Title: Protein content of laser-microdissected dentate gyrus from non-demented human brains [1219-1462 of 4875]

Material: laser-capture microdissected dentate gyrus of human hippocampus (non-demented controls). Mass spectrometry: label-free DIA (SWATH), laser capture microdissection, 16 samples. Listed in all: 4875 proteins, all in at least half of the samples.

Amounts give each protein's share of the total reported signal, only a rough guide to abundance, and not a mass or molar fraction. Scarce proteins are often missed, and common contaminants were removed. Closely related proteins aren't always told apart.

Protein sel-1 homolog 1 (SEL1L) [Q9UBV2]: 0.015%; Eukaryotic translation initiation factor 3 subunit D (EIF3D) [O15371]: 0.015%; Nucleoside diphosphate kinase B (NME2) [P22392]: 0.015%; Tyrosine--tRNA ligase, cytoplasmic (YARS1) [P54577]: 0.015%; Sorting nexin-27 (SNX27) [Q96L92]: 0.015%; Centromere protein V (CENPV) [Q7Z7K6]: 0.015%; Serine/threonine-protein kinase DCLK2 (DCLK2) [Q8N568]: 0.015%; Carboxypeptidase E (CPE) [P16870]: 0.015%; Lymphocyte antigen 6H (LY6H) [O94772]: 0.014%; Cytohesin-3 (CYTH3/CYTH1) [O43739]: 0.014%; Proteasome subunit beta type-7 (PSMB7) [Q99436]: 0.014%; Splicing factor 3A subunit 1 (SF3A1) [Q15459]: 0.014%; Eukaryotic translation initiation factor 6 (EIF6) [P56537]: 0.014%; Arf-GAP with GTPase, ANK repeat and PH domain-containing protein 3 (AGAP3) [Q96P47]: 0.014%; Pleckstrin homology domain-containing family A member 2 (PLEKHA2) [Q9HB19]: 0.014%; Ubiquitin-conjugating enzyme E2 K (UBE2K) [P61086]: 0.014%; Clathrin light chain A (CLTA) [P09496]: 0.014%; Nuclear receptor coactivator 5 (NCOA5) [Q9HCD5]: 0.014%; Cytochrome c oxidase subunit 5A, mitochondrial (COX5A) [P20674]: 0.014%; Cytoskeleton-associated protein 5 (CKAP5) [Q14008]: 0.014%; AH receptor-interacting protein (AIP) [O00170]: 0.014%; Microtubule cross-linking factor 2 (MTCL2) [O94964]: 0.014%, seen in 9 of 16; Phosphatidylinositol transfer protein alpha isoform (PITPNA) [Q00169]: 0.014%.
Microtubule-associated protein RP/EB family member 2 (MAPRE2) [Q15555]: 0.014%; NADH dehydrogenase [ubiquinone] 1 beta subcomplex subunit 4 (NDUFB4) [O95168]: 0.014%; Medium-chain specific acyl-CoA dehydrogenase, mitochondrial (ACADM) [P11310]: 0.014%; Adenosine 5'-monophosphoramidase HINT1 (HINT1) [P49773]: 0.014%; Thioredoxin domain-containing protein 17 (TXNDC17) [Q9BRA2]: 0.014%; Numb-like protein (NUMBL) [Q9Y6R0]: 0.014%; Endoplasmic reticulum-Golgi intermediate compartment protein 1 (ERGIC1) [Q969X5]: 0.014%; 2-iminobutanoate/2-iminopropanoate deaminase (RIDA) [P52758]: 0.014%; Microsomal glutathione S-transferase 1 (MGST1) [P10620]: 0.014%; Glycine--tRNA ligase (GARS1) [P41250]: 0.014%; Nucleobindin-1 (NUCB1) [Q02818]: 0.014%; Phosphatidylserine synthase 1 (PTDSS1) [P48651]: 0.014%; KH domain-containing, RNA-binding, signal transduction-associated protein 3 (KHDRBS3) [O75525]: 0.014%; EH domain-containing protein 1 (EHD1) [Q9H4M9]: 0.014%; Protein DGCR6 (DGCR6) [Q14129]: 0.014%, seen in 13 of 16; Sodium- and chloride-dependent GABA transporter 3 (SLC6A11) [P48066]: 0.014%; Receptor expression-enhancing protein 5 (REEP5) [Q00765]: 0.014%; Derlin-1 (DERL1) [Q9BUN8]: 0.014%; Neuroblast differentiation-associated protein AHNAK (AHNAK) [Q09666]: 0.014%; Golgi apparatus protein 1 (GLG1) [Q92896]: 0.014%; ERO1-like protein alpha (ERO1A) [Q96HE7]: 0.014%; Uncharacterized protein KIAA0513 (KIAA0513) [O60268]: 0.014%; Syntaxin-7 (STX7) [O15400]: 0.014%.
Isoaspartyl peptidase/L-asparaginase (ASRGL1) [Q7L266]: 0.014%; Carnitine O-acetyltransferase (CRAT) [P43155]: 0.014%; Hepatoma-derived growth factor-related protein 3 (HDGFL3) [Q9Y3E1]: 0.014%; 1-phosphatidylinositol 4,5-bisphosphate phosphodiesterase delta-1 (PLCD1) [P51178]: 0.014%; Aminoacyl tRNA synthase complex-interacting multifunctional protein 1 (AIMP1) [Q12904]: 0.014%; Serine/threonine-protein kinase PAK 1 (PAK1) [Q13153]: 0.014%; Eukaryotic translation initiation factor 3 subunit E (EIF3E) [P60228]: 0.014%; Dihydropyrimidinase-related protein 5 (DPYSL5) [Q9BPU6]: 0.014%; Xaa-Pro dipeptidase (PEPD) [P12955]: 0.014%; NHP2-like protein 1 (SNU13) [P55769]: 0.014%; RUN domain-containing protein 3A (RUNDC3A) [Q59EK9]: 0.014%; Programmed cell death protein 6 (PDCD6) [O75340]: 0.014%; Fragile X messenger ribonucleoprotein 1 (FMR1) [Q06787]: 0.014%; Dystrobrevin beta (DTNB/DTNA) [O60941]: 0.014%; Apoptotic chromatin condensation inducer in the nucleus (ACIN1) [Q9UKV3]: 0.014%; ATPase family AAA domain-containing protein 3B (ATAD3B/ATAD3A) [Q5T9A4]: 0.014%; Heterogeneous nuclear ribonucleoprotein A/B (HNRNPAB) [Q99729]: 0.014%; Histidine--tRNA ligase, cytoplasmic (HARS1) [P12081]: 0.014%; Glycogenin-2 (GYG2) [O15488]: 0.014%; WW domain-binding protein 2 (WBP2) [Q969T9]: 0.014%; Alpha-actinin-4 (ACTN4) [O43707]: 0.014%; Lysosomal acid phosphatase (ACP2) [P11117]: 0.014%; Ras-related protein Rab-5B (RAB5B) [P61020]: 0.014%.
Lamin-B1 (LMNB1) [P20700]: 0.014%; ATP synthase F(0) complex subunit k, mitochondrial (ATP5MK) [Q96IX5]: 0.014%; Heme oxygenase 2 (HMOX2) [P30519]: 0.014%; Transformer-2 protein homolog alpha (TRA2A) [Q13595]: 0.014%; NAD kinase 2, mitochondrial (NADK2) [Q4G0N4]: 0.014%; NAC-alpha domain-containing protein 1 (NACAD) [O15069]: 0.014%; Protein kinase C alpha type (PRKCA) [P17252]: 0.014%; Tryptophan--tRNA ligase, cytoplasmic (WARS1) [P23381]: 0.014%; 26S proteasome regulatory subunit 6B (PSMC4) [P43686]: 0.014%; Glutamate decarboxylase 1 (GAD1) [Q99259]: 0.014%; Phospholysine phosphohistidine inorganic pyrophosphate phosphatase (LHPP) [Q9H008]: 0.014%; Thioredoxin reductase 1, cytoplasmic (TXNRD1) [Q16881]: 0.014%; Mitochondrial fission factor (MFF) [Q9GZY8]: 0.014%; D-glutamate cyclase, mitochondrial (DGLUCY) [Q7Z3D6]: 0.013%; Transmembrane emp24 domain-containing protein 4 (TMED4) [Q7Z7H5]: 0.013%; DnaJ homolog subfamily A member 2 (DNAJA2) [O60884]: 0.013%; Guanine nucleotide-binding protein-like 1 (GNL1) [P36915]: 0.013%; ATP-dependent RNA helicase DHX30 (DHX30) [Q7L2E3]: 0.013%; Serum paraoxonase/arylesterase 2 (PON2) [Q15165]: 0.013%; Sodium-dependent neutral amino acid transporter SLC6A17 (SLC6A17) [Q9H1V8]: 0.013%; Secretory carrier-associated membrane protein 5 (SCAMP5) [Q8TAC9]: 0.013%; Inositol polyphosphate-4-phosphatase type I A (INPP4A) [Q96PE3]: 0.013%; Pyridoxine-5'-phosphate oxidase (PNPO) [Q9NVS9]: 0.013%.
Protein disulfide-isomerase TMX3 (TMX3) [Q96JJ7]: 0.013%; Protein argonaute-1 (AGO1) [Q9UL18]: 0.013%; Spermine synthase (SMS) [P52788]: 0.013%; Nesprin-1 (SYNE1) [Q8NF91]: 0.013%; Ubiquitin carboxyl-terminal hydrolase isozyme L5 (UCHL5) [Q9Y5K5]: 0.013%; Coatomer subunit gamma-1 (COPG1) [Q9Y678]: 0.013%; Ornithine aminotransferase, mitochondrial (OAT) [P04181]: 0.013%; Mitotic checkpoint protein BUB3 (BUB3) [O43684]: 0.013%; Elongin-B (ELOB) [Q15370]: 0.013%; Eukaryotic translation initiation factor 3 subunit H (EIF3H) [O15372]: 0.013%; Ubiquitin carboxyl-terminal hydrolase 10 (USP10) [Q14694]: 0.013%; GPI-anchor transamidase component PIGS (PIGS) [Q96S52]: 0.013%; Kynurenine--oxoglutarate transaminase 3 (KYAT3) [Q6YP21]: 0.013%; Septin-6 (SEPTIN6) [Q14141]: 0.013%; Calpain small subunit 1 (CAPNS1) [P04632]: 0.013%; Bleomycin hydrolase (BLMH) [Q13867]: 0.013%; E3 SUMO-protein ligase RanBP2 (RANBP2) [P49792]: 0.013%; Solute carrier family 2, facilitated glucose transporter member 3 (SLC2A3) [P11169]: 0.013%; Connector enhancer of kinase suppressor of ras 2 (CNKSR2) [Q8WXI2]: 0.013%; Calpain-2 catalytic subunit (CAPN2) [P17655]: 0.013%; Actin-related protein 3B (ACTR3B) [Q9P1U1]: 0.013%; Acidic leucine-rich nuclear phosphoprotein 32 family member B (ANP32B) [Q92688]: 0.013%; Plasma membrane calcium-transporting ATPase 2 (ATP2B2) [Q01814]: 0.013%.
Catenin beta-1 (CTNNB1) [P35222]: 0.013%; Solute carrier family 12 member 5 (SLC12A5) [Q9H2X9]: 0.013%; Methylosome protein WDR77 (WDR77) [Q9BQA1]: 0.013%; Voltage-gated monoatomic cation channel TMEM109 (TMEM109) [Q9BVC6]: 0.013%; Tyrosine-protein phosphatase non-receptor type 11 (PTPN11) [Q06124]: 0.013%; EF-hand domain-containing protein D2 (EFHD2) [Q96C19]: 0.013%; Double-stranded RNA-binding protein Staufen homolog 1 (STAU1) [O95793]: 0.013%; Ribosomal protein S6 kinase alpha-5 (RPS6KA5) [O75582]: 0.013%; E3 ubiquitin-protein ligase HUWE1 (HUWE1) [Q7Z6Z7]: 0.013%; Importin subunit alpha-6 (KPNA5/KPNA6/KPNA1) [O15131]: 0.013%; SH3-containing GRB2-like protein 3-interacting protein 1 (SGIP1) [Q9BQI5]: 0.013%; NADP-dependent malic enzyme (ME1) [P48163]: 0.013%; Carboxymethylenebutenolidase homolog (CMBL) [Q96DG6]: 0.013%; Cysteine--tRNA ligase, cytoplasmic (CARS1) [P49589]: 0.013%; Platelet-activating factor acetylhydrolase IB subunit beta (PAFAH1B1) [P43034]: 0.013%; Beta-1,4-glucuronyltransferase 1 (B4GAT1) [O43505]: 0.013%; Tropomyosin beta chain (TPM2/TPM4) [P07951]: 0.013%; 17S U2 SnRNP complex component HTATSF1 (HTATSF1) [O43719]: 0.013%, seen in 15 of 16; Ryanodine receptor 2 (RYR2) [Q92736]: 0.013%; Collagen alpha-2(IV) chain (COL4A2) [P08572]: 0.013%; THO complex subunit 3 (THOC3) [Q96J01]: 0.013%; Transmembrane protein 11, mitochondrial (TMEM11) [P17152]: 0.013%; Nuclear pore glycoprotein p62 (NUP62) [P37198]: 0.013%.
ATPase WRNIP1 (WRNIP1) [Q96S55]: 0.013%; YjeF N-terminal domain-containing protein 3 (YJEFN3) [A6XGL0]: 0.013%; DnaJ homolog subfamily C member 5 (DNAJC5) [Q9H3Z4]: 0.013%; Glutamate receptor ionotropic, NMDA 1 (GRIN1) [Q05586]: 0.013%; Catenin delta-2 (CTNND2) [Q9UQB3]: 0.012%; ERI1 exoribonuclease 3 (ERI3) [O43414]: 0.012%; Isovaleryl-CoA dehydrogenase, mitochondrial (IVD) [P26440]: 0.012%; Threonine--tRNA ligase 2, cytoplasmic (TARS3) [A2RTX5]: 0.012%; Alpha-1-antichymotrypsin (SERPINA3) [P01011]: 0.012%; Very-long-chain 3-oxoacyl-CoA reductase (HSD17B12) [Q53GQ0]: 0.012%; Serine/arginine-rich splicing factor 6 (SRSF6) [Q13247]: 0.012%, seen in 15 of 16; Dynein light chain 1, cytoplasmic (DYNLL1/DYNLL2) [P63167]: 0.012%; Alpha-2-macroglobulin (A2M) [P01023]: 0.012%; Cell division cycle 5-like protein (CDC5L) [Q99459]: 0.012%; Nucleolar transcription factor 1 (UBTF) [P17480]: 0.012%; Cell adhesion molecule 1 (CADM1) [Q9BY67]: 0.012%; Prolow-density lipoprotein receptor-related protein 1 (LRP1) [Q07954]: 0.012%; Glycylpeptide N-tetradecanoyltransferase 1 (NMT1) [P30419]: 0.012%; Calcium-binding and coiled-coil domain-containing protein 1 (CALCOCO1) [Q9P1Z2]: 0.012%; Stromal membrane-associated protein 2 (SMAP2) [Q8WU79]: 0.012%; NSFL1 cofactor p47 (NSFL1C) [Q9UNZ2]: 0.012%; Serine/threonine-protein phosphatase 4 catalytic subunit (PPP4C) [P60510]: 0.012%; Adipose-secreted signaling protein (ADISSP) [Q9GZN8]: 0.012%.
COP9 signalosome complex subunit 7a (COPS7A) [Q9UBW8]: 0.012%; Coatomer subunit epsilon (COPE) [O14579]: 0.012%; Gamma-glutamylcyclotransferase (GGCT) [O75223]: 0.012%; Nucleoporin p54 (NUP54) [Q7Z3B4]: 0.012%; Integrator complex assembly factor BRAT1 (BRAT1) [Q6PJG6]: 0.012%, seen in 10 of 16; Transmembrane 9 superfamily member 3 (TM9SF3) [Q9HD45]: 0.012%; FACT complex subunit SPT16 (SUPT16H) [Q9Y5B9]: 0.012%; Apoptosis-inducing factor 1, mitochondrial (AIFM1) [O95831]: 0.012%; Serpin B6 (SERPINB6) [P35237]: 0.012%; 3-ketoacyl-CoA thiolase, peroxisomal (ACAA1) [P09110]: 0.012%; Trafficking protein particle complex subunit 3 (TRAPPC3) [O43617]: 0.012%; Ensconsin (MAP7) [Q14244]: 0.012%; CD166 antigen (ALCAM) [Q13740]: 0.012%; Acetyl-coenzyme A synthetase 2-like, mitochondrial (ACSS1) [Q9NUB1]: 0.012%; Neuromodulin (GAP43) [P17677]: 0.012%; Peptidyl-prolyl cis-trans isomerase FKBP8 (FKBP8) [Q14318]: 0.012%; NADH dehydrogenase [ubiquinone] 1 alpha subcomplex subunit 6 (NDUFA6) [P56556]: 0.012%; Galectin-3-binding protein (LGALS3BP) [Q08380]: 0.012%; Transmembrane protein 65 (TMEM65) [Q6PI78]: 0.012%; Pyridoxal phosphate homeostasis protein (PLPBP) [O94903]: 0.012%; DnaJ homolog subfamily B member 4 (DNAJB4) [Q9UDY4]: 0.012%; Shootin-1 (SHTN1) [A0MZ66]: 0.012%; Mannose-6-phosphate isomerase (MPI) [P34949]: 0.012%.
Adapter molecule crk (CRK) [P46108]: 0.012%; Guanine nucleotide-exchange factor SEC12 (PREB) [Q9HCU5]: 0.012%; Glutamate--cysteine ligase catalytic subunit (GCLC) [P48506]: 0.012%; Single-stranded DNA-binding protein, mitochondrial (SSBP1) [Q04837]: 0.012%; Protein RER1 (RER1) [O15258]: 0.012%, seen in 15 of 16; Fibrinogen beta chain (FGB) [P02675]: 0.012%, seen in 15 of 16; MICOS complex subunit MIC19 (CHCHD3) [Q9NX63]: 0.012%; NudC domain-containing protein 3 (NUDCD3) [Q8IVD9]: 0.012%; Stromal interaction molecule 1 (STIM1) [Q13586]: 0.012%; Bcl-2-like protein 13 (BCL2L13) [Q9BXK5]: 0.012%; Casein kinase II subunit beta (CSNK2B) [P67870]: 0.012%; CREB-regulated transcription coactivator 1 (CRTC1) [Q6UUV9]: 0.012%; Calcium-binding protein 39-like (CAB39L) [Q9H9S4]: 0.012%; Actin-related protein 3C (ACTR3C/ACTR3B) [Q9C0K3]: 0.012%; Armadillo repeat-containing protein 10 (ARMC10) [Q8N2F6]: 0.012%; Proline-rich transmembrane protein 2 (PRRT2) [Q7Z6L0]: 0.012%; Eukaryotic translation initiation factor 2 subunit 2 (EIF2S2) [P20042]: 0.012%; Ubiquitin-like modifier-activating enzyme 6 (UBA6) [A0AVT1]: 0.012%; RNA 3'-terminal phosphate cyclase (RTCA) [O00442]: 0.012%; Dual specificity protein phosphatase 3 (DUSP3) [P51452]: 0.012%; Ras-related GTP-binding protein C (RRAGC/RRAGD) [Q9HB90]: 0.012%; Adenylate kinase 4, mitochondrial (AK4) [P27144]: 0.012%; Myosin light polypeptide 6 (MYL6) [P60660]: 0.012%.
Beta-adrenergic receptor kinase 1 (GRK2) [P25098]: 0.012%; Alpha-actinin-2 (ACTN2) [P35609]: 0.012%; von Willebrand factor A domain-containing protein 5A (VWA5A) [O00534]: 0.011%; Stathmin (STMN1) [P16949]: 0.011%; Splicing factor U2AF 35 kDa subunit (U2AF1) [Q01081]: 0.011%; Bifunctional epoxide hydrolase 2 (EPHX2) [P34913]: 0.011%, seen in 14 of 16; Inorganic pyrophosphatase 2, mitochondrial (PPA2) [Q9H2U2]: 0.011%; Regulation of nuclear pre-mRNA domain-containing protein 1A (RPRD1A) [Q96P16]: 0.011%; Pre-mRNA-processing factor 6 (PRPF6) [O94906]: 0.011%; Aflatoxin B1 aldehyde reductase member 2 (AKR7A2) [O43488]: 0.011%; Glycogen debranching enzyme (AGL) [P35573]: 0.011%; Sodium- and chloride-dependent GABA transporter 1 (SLC6A1) [P30531]: 0.011%; Engulfment and cell motility protein 2 (ELMO2) [Q96JJ3]: 0.011%; Protein argonaute-3 (AGO3/AGO2/AGO1) [Q9H9G7]: 0.011%; ER membrane protein complex subunit 3 (EMC3) [Q9P0I2]: 0.011%; Telomeric repeat-binding factor 2-interacting protein 1 (TERF2IP) [Q9NYB0]: 0.011%; UBX domain-containing protein 6 (UBXN6) [Q9BZV1]: 0.011%; Cullin-5 (CUL5) [Q93034]: 0.011%; Splicing factor 3B subunit 2 (SF3B2) [Q13435]: 0.011%; Protein numb homolog (NUMB) [P49757]: 0.011%; GTP-binding protein Rheb (RHEB) [Q15382]: 0.011%; Diacylglycerol kinase gamma (DGKG) [P49619]: 0.011%; Large ribosomal subunit protein P2 (RPLP2) [P05387]: 0.011%.
Acyl-CoA-binding protein (DBI) [P07108]: 0.011%; Inositol polyphosphate 1-phosphatase (INPP1) [P49441]: 0.011%; Ethanolamine-phosphate cytidylyltransferase (PCYT2) [Q99447]: 0.011%; Synaptopodin (SYNPO) [Q8N3V7]: 0.011%; Mannose-P-dolichol utilization defect 1 protein (MPDU1) [O75352]: 0.011%; Prostaglandin reductase 2 (PTGR2) [Q8N8N7]: 0.011%; Phosphomevalonate kinase (PMVK) [Q15126]: 0.011%; Nuclear factor 1 B-type (NFIB) [O00712]: 0.011%, seen in 15 of 16; Glycerol-3-phosphate phosphatase (PGP) [A6NDG6]: 0.011%; Myeloid-associated differentiation marker (MYADM) [Q96S97]: 0.011%; Zinc finger protein 638 (ZNF638) [Q14966]: 0.011%; Tetratricopeptide repeat protein 1 (TTC1) [Q99614]: 0.011%; Nucleosome assembly protein 1-like 4 (NAP1L4) [Q99733]: 0.011%; H/ACA ribonucleoprotein complex subunit DKC1 (DKC1) [O60832]: 0.011%.